Title: Oryctolagus cuniculus ADH5 – Alcohol dehydrogenase class-3

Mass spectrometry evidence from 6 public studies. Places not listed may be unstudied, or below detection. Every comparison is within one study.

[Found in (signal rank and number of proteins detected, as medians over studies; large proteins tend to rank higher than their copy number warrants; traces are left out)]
liver; rank 120 of 800 (3 studies, 110 to 320)
heart left ventricle; rank 470 of 4300 (1 study)
liver (Oryctolagus cuniculus with Rabbit haemorrhagic disease virus); rank 330 of 1200 (1 study)
adipose-derived mesenchymal stem cells; rank 810 of 1800 (1 study)

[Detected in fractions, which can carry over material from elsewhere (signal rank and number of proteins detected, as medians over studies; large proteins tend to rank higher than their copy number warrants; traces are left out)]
brain, extracellular vesicles; rank 370 of 1600 (1 study)